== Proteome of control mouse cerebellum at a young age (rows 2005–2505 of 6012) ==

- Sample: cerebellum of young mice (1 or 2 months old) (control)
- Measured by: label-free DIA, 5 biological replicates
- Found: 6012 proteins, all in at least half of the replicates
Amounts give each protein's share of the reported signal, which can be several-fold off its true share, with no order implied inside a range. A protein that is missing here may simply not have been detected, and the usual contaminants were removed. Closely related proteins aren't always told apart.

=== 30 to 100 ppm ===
Aaas (Aladin); Abcb7 (Iron-sulfur clusters transporter ABCB7, mitochondrial); Abcd2 (ATP-binding cassette sub-family D member 2); Abcd3 (ATP-binding cassette sub-family D member 3); Abce1 (ATP-binding cassette sub-family E member 1); Abcf3 (ATP-binding cassette sub-family F member 3); Abhd10 (Palmitoyl-protein thioesterase ABHD10, mitochondrial); Abhd6 (Monoacylglycerol lipase ABHD6); Ablim3 (Actin-binding LIM protein 3); Abtb3 (Ankyrin repeat- and BTB/POZ domain-containing protein 3); Acads (Short-chain specific acyl-CoA dehydrogenase, mitochondrial); Acadsb (Short/branched chain specific acyl-CoA dehydrogenase, mitochondrial); Acap2 (Arf-GAP with coiled-coil, ANK repeat and PH domain-containing protein 2); Acin1 (Apoptotic chromatin condensation inducer in the nucleus); Acox1 (Peroxisomal acyl-coenzyme A oxidase 1); Acp2 (Lysosomal acid phosphatase); Acsl1 (Long-chain-fatty-acid--CoA ligase 1); Acsl3 (Fatty acid CoA ligase Acsl3); Acss1 (Acetyl-coenzyme A synthetase 2-like, mitochondrial); Acss2 (Acetyl-coenzyme A synthetase, cytoplasmic); Adam10 (Disintegrin and metalloproteinase domain-containing protein 10); Adgrl1 (Adhesion G protein-coupled receptor L1); Afdn (Afadin); Agfg1 (Arf-GAP domain and FG repeat-containing protein 1).
Agfg2 (Arf-GAP domain and FG repeat-containing protein 2); Ago2 (Protein argonaute-2); Agpat5 (1-acyl-sn-glycerol-3-phosphate acyltransferase epsilon); Agrn (Agrin); Aip (AH receptor-interacting protein); Akap12 (A-kinase anchor protein 12); Akt1 (RAC-alpha serine/threonine-protein kinase); Akt3 (RAC-gamma serine/threonine-protein kinase); Als2 (Alsin); Amer2 (APC membrane recruitment protein 2); Anpep (Aminopeptidase N); Anxa3 (Annexin A3); Ap3s1 (AP-3 complex subunit sigma-1); App (Amyloid-beta precursor protein); Arcn1 (Coatomer subunit delta); Arfip2 (Arfaptin-2); Arhgap21 (Rho GTPase-activating protein 21); Arid1b (AT-rich interactive domain-containing protein 1B); Arl2 (ADP-ribosylation factor-like protein 2); Arl6ip1 (ADP-ribosylation factor-like protein 6-interacting protein 1); Armc10 (Armadillo repeat-containing protein 10); Armt1 (Damage-control phosphatase ARMT1); Arpin (Arpin); Asap1 (Arf-GAP with SH3 domain, ANK repeat and PH domain-containing protein 1).
Ass1 (Argininosuccinate synthase); B2m (Beta-2-microglobulin); Baz1b (Tyrosine-protein kinase BAZ1B); Bckdha (2-oxoisovalerate dehydrogenase subunit alpha, mitochondrial); Bckdhb (2-oxoisovalerate dehydrogenase subunit beta, mitochondrial); Bcl2l2 (Bcl-2-like protein 2); Birc6 (Dual E2 ubiquitin-conjugating enzyme/E3 ubiquitin-protein ligase BIRC6); Bola1 (BolA-like protein 1); Brk1 (Protein BRICK1); Brox (BRO1 domain-containing protein BROX); Brsk2 (Serine/threonine-protein kinase BRSK2); Bsdc1 (BSD domain-containing protein 1); C1qb (Complement C1q subcomponent subunit B); Ca1 (Carbonic anhydrase 1); Ca14 (Carbonic anhydrase 14); Cacng5 (Voltage-dependent calcium channel gamma-5 subunit); Cadm2 (Cell adhesion molecule 2); Capn1 (Calpain-1 catalytic subunit); Cavin1 (Caveolae-associated protein 1); Ccdc47 (PAT complex subunit CCDC47); Ccdc92 (Coiled-coil domain-containing protein 92); Ccny (Cyclin-Y); Cd44 (CD44 antigen); Cdh15 (Cadherin-15).
Cds1 (Phosphatidate cytidylyltransferase 1); Chgb (Secretogranin-1); Chkb (Choline/ethanolamine kinase); Chp1 (Calcineurin B homologous protein 1); Ckap4 (Cytoskeleton-associated protein 4); Clasp1 (CLIP-associating protein 1); Clcn3 (H(+)/Cl(-) exchange transporter 3); Clip1 (CAP-Gly domain-containing linker protein 1); Clip2 (CAP-Gly domain-containing linker protein 2); Clip3 (CAP-Gly domain-containing linker protein 3); Clptm1 (Putative lipid scramblase CLPTM1); Cnn3 (Calponin-3); Cnot1 (CCR4-NOT transcription complex subunit 1); Cntnap4 (Contactin-associated protein-like 4); Commd2 (COMM domain-containing protein 2); Copg1 (Coatomer subunit gamma-1); Coq5 (2-methoxy-6-polyprenyl-1,4-benzoquinol methylase, mitochondrial); Coq6 (Ubiquinone biosynthesis monooxygenase COQ6, mitochondrial); Coro7 (Coronin-7); Cox20 (Cytochrome c oxidase assembly protein COX20, mitochondrial); Cpne2 (Copine-2); Cpne3 (Copine-3); Cpox (Oxygen-dependent coproporphyrinogen-III oxidase, mitochondrial); Cpsf3 (Cleavage and polyadenylation specificity factor subunit 3).
Cpsf6 (Cleavage and polyadenylation specificity factor subunit 6); Cpt1a (Carnitine O-palmitoyltransferase 1, liver isoform); Crat (Carnitine O-acetyltransferase); Crip1 (Cysteine-rich protein 1); Cst3 (Cystatin-C); Ctnnbl1 (Beta-catenin-like protein 1); Ctnnd1 (Catenin delta-1); Ctsf (Cathepsin F); Cul2 (Cullin-2); Cul4a (Cullin-4A); Cuta (Protein CutA); Cwf19l2 (CWF19-like protein 2); Cxxc5 (CXXC-type zinc finger protein 5); Cyp2j6 (Cytochrome P450 2J6); Cyp51a1 (Lanosterol 14-alpha demethylase); Dcakd (Dephospho-CoA kinase domain-containing protein); Dclk2 (Serine/threonine-protein kinase DCLK2); Dcps (m7GpppX diphosphatase); Dcun1d1 (DCN1-like protein 1); Ddhd2 (Triacylglycerol hydrolase DDHD2); Ddx21 (Nucleolar RNA helicase 2); Ddx46 (Probable ATP-dependent RNA helicase DDX46); Dennd4b (DENN domain-containing protein 4B); Dhodh (Dihydroorotate dehydrogenase (quinone), mitochondrial).
Dhrs7 (Dehydrogenase/reductase SDR family member 7); Dhx30 (ATP-dependent RNA helicase DHX30); Diras1 (GTP-binding protein Di-Ras1); Dmac2l (ATP synthase subunit s, mitochondrial); Dmtn (Dematin); Dnajb6 (DnaJ homolog subfamily B member 6); Dnm2 (Dynamin-2); Dock9 (Dedicator of cytokinesis protein 9); Dpm1 (Dolichol-phosphate mannosyltransferase subunit 1); Drg2 (Developmentally-regulated GTP-binding protein 2); Dtymk (Thymidylate kinase); Dus3l (tRNA-dihydrouridine(47) synthase [NAD(P)(+)]-like); Dusp3 (Dual specificity protein phosphatase 3); Dync1i2 (Cytoplasmic dynein 1 intermediate chain 2); Edc3 (Enhancer of mRNA-decapping protein 3); Edf1 (Endothelial differentiation-related factor 1); Eea1 (Early endosome antigen 1); Efl1 (Elongation factor-like GTPase 1); Efr3b (Protein EFR3 homolog B); Eif3d (Eukaryotic translation initiation factor 3 subunit D); Eif3h (Eukaryotic translation initiation factor 3 subunit H); Eif3j1/Eif3j2 (Eukaryotic translation initiation factor 3 subunit J-A); Eif3l (Eukaryotic translation initiation factor 3 subunit L); Eif4g2 (Eukaryotic translation initiation factor 4 gamma 2).
Elp1 (Elongator complex protein 1); Emb (Embigin); Emc3 (ER membrane protein complex subunit 3); Emc8 (ER membrane protein complex subunit 8); Enah (Protein enabled homolog); Enpp2 (Autotaxin); Epb41l2 (Band 4.1-like protein 2); Epn1 (Epsin-1); Eps8l2 (Epidermal growth factor receptor kinase substrate 8-like protein 2); Ermp1 (Endoplasmic reticulum metallopeptidase 1); Ethe1 (Persulfide dioxygenase ETHE1, mitochondrial); Faah (Fatty-acid amide hydrolase 1); Fads2 (Acyl-CoA 6-desaturase); Faf1 (FAS-associated factor 1); Fam114a2 (Protein FAM114A2); Fam234b (Protein FAM234B); Fbxl16 (F-box/LRR-repeat protein 16); Fdxr (NADPH:adrenodoxin oxidoreductase, mitochondrial); Fermt2 (Fermitin family homolog 2); Fgg (Fibrinogen gamma chain); Flnb (Filamin-B); Fmn2 (Formin-2); Fnbp1 (Formin-binding protein 1); Folh1 (Glutamate carboxypeptidase 2).
Fry (Protein furry homolog); Fth1 (Ferritin heavy chain); Fxn (Frataxin, mitochondrial); G3bp1 (Ras GTPase-activating protein-binding protein 1); Gaa (Lysosomal alpha-glucosidase); Gad2 (Glutamate decarboxylase 2); Gamt (Guanidinoacetate N-methyltransferase); Gapvd1 (GTPase-activating protein and VPS9 domain-containing protein 1); Gas7 (Growth arrest-specific protein 7); Gba2 (Non-lysosomal glucosylceramidase); Gcat (2-amino-3-ketobutyrate coenzyme A ligase, mitochondrial); Gclc (Glutamate--cysteine ligase catalytic subunit); Gde1 (Glycerophosphodiester phosphodiesterase 1); Gfer (FAD-linked sulfhydryl oxidase ALR); Gga1 (ADP-ribosylation factor-binding protein GGA1); Ggct (Gamma-glutamylcyclotransferase); Glb1 (Beta-galactosidase); Glrx (Glutaredoxin-1); Glt1d1 (Glycosyltransferase 1 domain-containing protein 1); Gmds (GDP-mannose 4,6 dehydratase); Gna12 (Guanine nucleotide-binding protein subunit alpha-12); Gnaz (Guanine nucleotide-binding protein G(z) subunit alpha); Gnpda1 (Glucosamine-6-phosphate deaminase 1); Gpc1 (Glypican-1).
Gpc6 (Glypican-6); Gpr162 (Probable G-protein coupled receptor 162); Gsn (Gelsolin); Guk1 (Guanylate kinase); Hdac6 (Protein deacetylase HDAC6); Hid1 (Protein HID1); Hikeshi (Protein Hikeshi); Hint3 (Adenosine 5'-monophosphoramidase HINT3); Hist1h2af (Histone H2A type 1-F); Hmgcs1 (Hydroxymethylglutaryl-CoA synthase, cytoplasmic); Hnrnpul1 (Heterogeneous nuclear ribonucleoprotein U-like protein 1); Hook3 (Protein Hook homolog 3); Hpx (Hemopexin); Hsd17b8 ((3R)-3-hydroxyacyl-CoA dehydrogenase); Hsdl2 (Hydroxysteroid dehydrogenase-like protein 2); Hspa1b/Hspa1a (Heat shock 70 kDa protein 1B); Hspa2 (Heat shock-related 70 kDa protein 2); Hspb8 (Heat shock protein beta-8); Hspbp1 (Hsp70-binding protein 1); Htra2 (Serine protease HTRA2, mitochondrial); Htt (Huntingtin); Ift25 (Intraflagellar transport protein 25 homolog); Ik (Protein Red); Ilkap (Integrin-linked kinase-associated serine/threonine phosphatase 2C).
Inpp4b (Type II inositol 3,4-bisphosphate 4-phosphatase); Inpp5j (Phosphatidylinositol 4,5-bisphosphate 5-phosphatase A); Isca2 (Iron-sulfur cluster assembly 2 homolog, mitochondrial); Itfg1 (T-cell immunomodulatory protein); Itgb8 (Integrin beta-8); Itih5 (Inter-alpha-trypsin inhibitor heavy chain H5); Itm2c (Integral membrane protein 2C); Jup (Junction plakoglobin); Katnal1 (Katanin p60 ATPase-containing subunit A-like 1); Kcnip4 (Kv channel-interacting protein 4); Kifbp (KIF-binding protein); Kit (Mast/stem cell growth factor receptor Kit); Kpna1 (Importin subunit alpha-5); Kpna6 (Importin subunit alpha-7); Krt18 (Keratin, type I cytoskeletal 18); Ktn1 (Kinectin); Lamb2 (Laminin subunit beta-2); Lgmn (Legumain); Lims1 (LIM and senescent cell antigen-like-containing domain protein 1); Lingo3 (Leucine-rich repeat and immunoglobulin-like domain-containing nogo receptor-interacting protein 3); Lman1 (Protein ERGIC-53); Lnpep (Leucyl-cystinyl aminopeptidase); Lnpk (Endoplasmic reticulum junction formation protein lunapark); Lrrc40 (Leucine-rich repeat-containing protein 40).
Lysmd2 (LysM and putative peptidoglycan-binding domain-containing protein 2); Map4k4 (Mitogen-activated protein kinase kinase kinase kinase 4); Map6d1 (MAP6 domain-containing protein 1); Map7 (Ensconsin); Mapk8ip3 (C-Jun-amino-terminal kinase-interacting protein 3); Mark1 (Serine/threonine-protein kinase MARK1); Mcam (Cell surface glycoprotein MUC18); Mccc2 (Methylcrotonoyl-CoA carboxylase beta chain, mitochondrial); Me2 (NAD-dependent malic enzyme, mitochondrial); Mecr (Enoyl-[acyl-carrier-protein] reductase, mitochondrial); Metap2 (Methionine aminopeptidase 2); Mien1 (Migration and invasion enhancer 1); Mindy2 (Ubiquitin carboxyl-terminal hydrolase MINDY-2); Mmgt1 (ER membrane protein complex subunit 5); Mob1b/Mob1a (MOB kinase activator 1B); Mob2 (MOB kinase activator 2); Mpi (Mannose-6-phosphate isomerase); Mras (Ras-related protein M-Ras); Mri1 (Methylthioribose-1-phosphate isomerase); Mrpl12 (Large ribosomal subunit protein bL12m); Mrpl37 (Large ribosomal subunit protein mL37); Mrpl9 (Large ribosomal subunit protein bL9m); Mrps22 (Small ribosomal subunit protein mS22); Mrrf (Ribosome-recycling factor, mitochondrial).
Msi2 (RNA-binding protein Musashi homolog 2); Mta2 (Metastasis-associated protein MTA2); Mterf2 (Transcription termination factor 2, mitochondrial); Mthfd1l (Monofunctional C1-tetrahydrofolate synthase, mitochondrial); Mtmr9 (Myotubularin-related protein 9); Mtpn (Myotrophin); Mtx1 (Metaxin-1); Mydgf (Myeloid-derived growth factor); Myorg (Myogenesis-regulating glycosidase); Naa15 (N-alpha-acetyltransferase 15, NatA auxiliary subunit); Nab2 (NGFI-A-binding protein 2); Naga (Alpha-N-acetylgalactosaminidase); Nck1 (SH2/SH3 adapter protein Nck1); Ncln (BOS complex subunit NCLN); Ndufaf1 (Complex I intermediate-associated protein 30, mitochondrial); Ndufb5 (NADH dehydrogenase [ubiquinone] 1 beta subcomplex subunit 5, mitochondrial); Nectin1 (Nectin-1); Nedd8 (Ubiquitin-like protein NEDD8); Nek7 (Serine/threonine-protein kinase Nek7); Nf1 (Neurofibromin); Niban2 (Protein Niban 2); Nid2 (Nidogen-2); Nisch (Nischarin); Nit2 (Omega-amidase NIT2).
Nlgn3 (Neuroligin-3); Nln (Neurolysin, mitochondrial); Nmt1 (Glycylpeptide N-tetradecanoyltransferase 1); Nos1ap (Carboxyl-terminal PDZ ligand of neuronal nitric oxide synthase protein); Nploc4 (Nuclear protein localization protein 4 homolog); Nrxn2 (Neurexin-2); Nt5c3b (7-methylguanosine phosphate-specific 5'-nucleotidase); Nudc (Nuclear migration protein nudC); Nudt16 (U8 snoRNA-decapping enzyme); Nudt2 (Bis(5'-nucleosyl)-tetraphosphatase [asymmetrical]); Nudt21 (Cleavage and polyadenylation specificity factor subunit 5); Nudt5 (ADP-sugar pyrophosphatase); Nudt9 (ADP-ribose pyrophosphatase, mitochondrial); Numa1 (Nuclear mitotic apparatus protein 1); Numb (Protein numb homolog); Nup107 (Nuclear pore complex protein Nup107); Nup62 (Nuclear pore glycoprotein p62); Nup93 (Nuclear pore complex protein Nup93); Ocrl (Inositol polyphosphate 5-phosphatase OCRL); Olfm1 (Noelin); Osbpl11 (Oxysterol-binding protein-related protein 11); Osbpl2 (Oxysterol-binding protein-related protein 2); Osbpl8 (Oxysterol-binding protein-related protein 8); Osbpl9 (Oxysterol-binding protein-related protein 9).
Ostf1 (Osteoclast-stimulating factor 1); Oxsm (3-oxoacyl-[acyl-carrier-protein] synthase, mitochondrial); Pabpn1 (Polyadenylate-binding protein 2); Pacsin3 (Protein kinase C and casein kinase II substrate protein 3); Patj (InaD-like protein); Pbdc1 (Protein PBDC1); Pcif1 (mRNA (2'-O-methyladenosine-N(6)-)-methyltransferase); Pde4d (3',5'-cyclic-AMP phosphodiesterase 4D); Pdk3 ([Pyruvate dehydrogenase (acetyl-transferring)] kinase isozyme 3, mitochondrial); Pdlim5 (PDZ and LIM domain protein 5); Pdpk1 (3-phosphoinositide-dependent protein kinase 1); Pdpr (Pyruvate dehydrogenase phosphatase regulatory subunit, mitochondrial); Pgam5 (Serine/threonine-protein phosphatase PGAM5, mitochondrial); Phf24 (PHD finger protein 24); Pigs (GPI-anchor transamidase component PIGS); Plaat3 (Phospholipase A and acyltransferase 3); Plcd1 (1-phosphatidylinositol 4,5-bisphosphate phosphodiesterase delta-1); Plxnb1 (Plexin-B1); Plxnc1 (Plexin-C1); Pnn (Pinin); Ppfia2 (Liprin-alpha-2); Ppm1l (Protein phosphatase 1L); Ppp1cc (Serine/threonine-protein phosphatase PP1-gamma catalytic subunit); Ppp6c (Serine/threonine-protein phosphatase 6 catalytic subunit).
Prepl (Prolyl endopeptidase-like); Prkra (Interferon-inducible double-stranded RNA-dependent protein kinase activator A); Prodh (Proline dehydrogenase 1, mitochondrial); Prpf3 (U4/U6 small nuclear ribonucleoprotein Prp3); Prps1 (Ribose-phosphate pyrophosphokinase 1); Prune2 (Protein prune homolog 2); Psmb3 (Proteasome subunit beta type-3); Psmc1 (26S proteasome regulatory subunit 4); Psmd1 (26S proteasome non-ATPase regulatory subunit 1); Psmd11 (26S proteasome non-ATPase regulatory subunit 11); Psmd9 (26S proteasome non-ATPase regulatory subunit 9); Ptgr2 (Prostaglandin reductase 2); Ptpn2 (Tyrosine-protein phosphatase non-receptor type 2); Ptprd (Receptor-type tyrosine-protein phosphatase delta); Ptprn2 (Receptor-type tyrosine-protein phosphatase N2); Qars1 (Glutamine--tRNA ligase); Rab22a (Ras-related protein Rab-22A); Rab30 (Ras-related protein Rab-30); Rab33a (Ras-related protein Rab-33A); Rab4a (Ras-related protein Rab-4A); Rab4b (Ras-related protein Rab-4B); Rab5b (Ras-related protein Rab-5B); Rab8a (Ras-related protein Rab-8A); Rab9a (Ras-related protein Rab-9A).
Rabl6 (Rab-like protein 6); Rad23a (UV excision repair protein RAD23 homolog A); Rad23b (UV excision repair protein RAD23 homolog B); Rangap1 (Ran GTPase-activating protein 1); Rap2b (Ras-related protein Rap-2b); Rbbp9 (Serine hydrolase RBBP9); Rbfox1 (RNA binding protein fox-1 homolog 1); Rbms1 (RNA-binding motif, single-stranded-interacting protein 1); Rbp1 (Retinol-binding protein 1); Rbsn (Rabenosyn-5); Rdh11 (Retinol dehydrogenase 11); Reep2 (Receptor expression-enhancing protein 2); Reln (Reelin); Rexo2 (Oligoribonuclease, mitochondrial); Rgs6 (Regulator of G-protein signaling 6); Rhot2 (Mitochondrial Rho GTPase 2); Rlbp1 (Retinaldehyde-binding protein 1); Rpl19 (Large ribosomal subunit protein eL19); Rpl35 (Large ribosomal subunit protein uL29); Rpl37a (Large ribosomal subunit protein eL43); Rps14 (Small ribosomal subunit protein uS11); Rps28 (Small ribosomal subunit protein eS28); Rps6kb1 (Ribosomal protein S6 kinase beta-1); Rps7 (Small ribosomal subunit protein eS7).
Rras (Ras-related protein R-Ras); Rras2 (Ras-related protein R-Ras2); Rsl1d1 (Ribosomal L1 domain-containing protein 1); Rsu1 (Ras suppressor protein 1); Ruvbl1 (RuvB-like 1); Ryr2 (Ryanodine receptor 2); S1pr1 (Sphingosine 1-phosphate receptor 1); Sacs (Sacsin); Sbf1 (Myotubularin-related protein 5); Scai (Protein SCAI); Scn4b (Sodium channel regulatory subunit beta-4); Scrib (Protein scribble homolog); Scyl2 (SCY1-like protein 2); Sec13 (Protein SEC13 homolog); Sec24a (Protein transport protein Sec24A); Senp7 (Sentrin-specific protease 7); Sephs1 (Selenide, water dikinase 1); Serpinb1b (Leukocyte elastase inhibitor B); Serpine2 (Glia-derived nexin); Serpinh1 (Serpin H1); Sf1 (Splicing factor 1); Sf3b5 (Splicing factor 3B subunit 5); Sh2b1 (SH2B adapter protein 1); Slc20a2 (Sodium-dependent phosphate transporter 2).
Slc25a51 (Mitochondrial nicotinamide adenine dinucleotide transporter SLC25A51); Slc39a12 (Zinc transporter ZIP12); Slmap (Sarcolemmal membrane-associated protein); Smarca2 (SWI/SNF-related matrix-associated actin-dependent regulator of chromatin subfamily A member 2); Smarcd2 (SWI/SNF-related matrix-associated actin-dependent regulator of chromatin subfamily D member 2); Smpd2 (Sphingomyelin phosphodiesterase 2); Snrpa (U1 small nuclear ribonucleoprotein A); Snrpc (U1 small nuclear ribonucleoprotein C); Snrpg (Small nuclear ribonucleoprotein G); Snx4 (Sorting nexin-4); Sord (Sorbitol dehydrogenase); Sort1 (Sortilin); Spryd4 (SPRY domain-containing protein 4); Spryd7 (SPRY domain-containing protein 7); Ssr4 (Translocon-associated protein subunit delta); Stam (Signal transducing adapter molecule 1); Stk24 (Serine/threonine-protein kinase 24); Stk39 (STE20/SPS1-related proline-alanine-rich protein kinase); Strip1 (Striatin-interacting protein 1); Strn (Striatin); Stxbp3 (Syntaxin-binding protein 3); Stxbp5l (Syntaxin-binding protein 5-like); Sub1 (Activated RNA polymerase II transcriptional coactivator p15); Sult4a1 (Sulfotransferase 4A1).
Supt4h1a/Supt4h1b (Transcription elongation factor SPT4-A); Surf1 (Surfeit locus protein 1); Syap1 (Synapse-associated protein 1); Synj2bp (Synaptojanin-2-binding protein); Tbc1d1 (TBC1 domain family member 1); Tbc1d15 (TBC1 domain family member 15); Tbc1d9b (TBC1 domain family member 9B); Tbcb (Tubulin-folding cofactor B); Tbcel (Tubulin-specific chaperone cofactor E-like protein); Tesc (Calcineurin B homologous protein 3); Thrap3 (Thyroid hormone receptor-associated protein 3); Thtpa (Thiamine-triphosphatase); Tial1 (Nucleolysin TIAR); Timm10b (Mitochondrial import inner membrane translocase subunit Tim10 B); Tiprl (TIP41-like protein); Tjp1 (Tight junction protein 1); Tjp2 (Tight junction protein 2); Tm9sf3 (Transmembrane 9 superfamily member 3); Tmed2 (Transmembrane emp24 domain-containing protein 2); Tmed9 (Transmembrane emp24 domain-containing protein 9); Tmem263 (Transmembrane protein 263); Tmem30a (Cell cycle control protein 50A); Tmx2 (Thioredoxin-related transmembrane protein 2); Tnpo1 (Transportin-1).
Tomm5 (Mitochondrial import receptor subunit TOM5 homolog); Tpmt (Thiopurine S-methyltransferase); Trappc2l (Trafficking protein particle complex subunit 2-like protein); Trappc6b (Trafficking protein particle complex subunit 6B); Trmt6 (tRNA (adenine(58)-N(1))-methyltransferase non-catalytic subunit TRM6); Trnt1 (CCA tRNA nucleotidyltransferase 1, mitochondrial); Tsr2 (Pre-rRNA-processing protein TSR2 homolog); Ttll12 (Tubulin--tyrosine ligase-like protein 12); Tusc3 (Dolichyl-diphosphooligosaccharide--protein glycosyltransferase subunit TUSC3); Txndc5 (Thioredoxin domain-containing protein 5); Uap1l1 (UDP-N-acetylhexosamine pyrophosphorylase-like protein 1); Ube2k (Ubiquitin-conjugating enzyme E2 K); Ube4a (Ubiquitin conjugation factor E4 A); Ubfd1 (Ubiquitin domain-containing protein UBFD1); Ubr1 (E3 ubiquitin-protein ligase UBR1); Ubtf (Nucleolar transcription factor 1); Uchl5 (Ubiquitin carboxyl-terminal hydrolase isozyme L5); Ufc1 (Ubiquitin-fold modifier-conjugating enzyme 1); Ufsp2 (Ufm1-specific protease 2); Unc13c (Protein unc-13 homolog C); Uqcc1 (Ubiquinol-cytochrome c reductase complex assembly factor 1); Uros (Uroporphyrinogen-III synthase); Usp15 (Ubiquitin carboxyl-terminal hydrolase 15); Usp39 (Ubiquitin carboxyl-terminal hydrolase 39).
Vbp1 (Prefoldin subunit 3); Vcpip1 (Deubiquitinating protein VCPIP1); Vps11 (Vacuolar protein sorting-associated protein 11 homolog); Vps13a (Intermembrane lipid transfer protein VPS13A); Vps16 (Vacuolar protein sorting-associated protein 16 homolog); Vps28 (Vacuolar protein sorting-associated protein 28 homolog); Vps33b (Vacuolar protein sorting-associated protein 33B); Vps36 (Vacuolar protein-sorting-associated protein 36); Vps4a (Vacuolar protein sorting-associated protein 4A); Vps53 (Vacuolar protein sorting-associated protein 53 homolog); Wdfy3 (WD repeat and FYVE domain-containing protein 3); Wdr20 (WD repeat-containing protein 20); Wdr41 (WD repeat-containing protein 41); Wnk1 (Serine/threonine-protein kinase WNK1); Xpo5 (Exportin-5); Xpo7 (Exportin-7); Xrn2 (5'-3' exoribonuclease 2); Yes1 (Tyrosine-protein kinase Yes); Zfr (Zinc finger RNA-binding protein); Zmpste24 (CAAX prenyl protease 1 homolog); Zyx (Zyxin).